**IK – IK cytokine in Bos taurus**

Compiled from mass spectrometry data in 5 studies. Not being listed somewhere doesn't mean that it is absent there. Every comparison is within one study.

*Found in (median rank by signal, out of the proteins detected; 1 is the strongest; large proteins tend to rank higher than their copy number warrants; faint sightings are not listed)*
• testis [#1000 of 4400 (1 study)]
• MDBK cells (Bos taurus with Caprine alphaherpesvirus 1) [#1000 of 3100 (1 study)]
• MDBK cells [#1000 of 3100 (1 study)]
• myoblasts [#1700 of 4800 (1 study)]
• rumen epithelium [#2000 of 3000 (1 study)]

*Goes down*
• primary bovine myoblast lines derived from skeletal muscle and expanded in culture | conventional differentiation medium vs undifferentiated myoblasts in myoblast medium | 1.4× (n=2)

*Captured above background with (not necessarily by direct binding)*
• immunoprecipitates from bovine testis | anti-alpha4s pull-down vs OX8 control antibody pull-down | 3.1× (n=4)